== Uncharacterized dipeptidase C965.12 (SPCC965.12) in Schizosaccharomyces pombe ==

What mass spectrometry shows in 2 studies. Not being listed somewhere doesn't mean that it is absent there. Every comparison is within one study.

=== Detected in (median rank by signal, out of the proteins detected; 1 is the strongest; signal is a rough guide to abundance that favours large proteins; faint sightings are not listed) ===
  cultured cells — no. 2500 of 3600 (1 study)

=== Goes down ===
  phosphate-free medium for 12 h vs before starvation [Schizosaccharomyces pombe whole-cell lysates]: 2-fold
  phosphate-free medium for 24 h vs before starvation [Schizosaccharomyces pombe whole-cell lysates]: 3.8-fold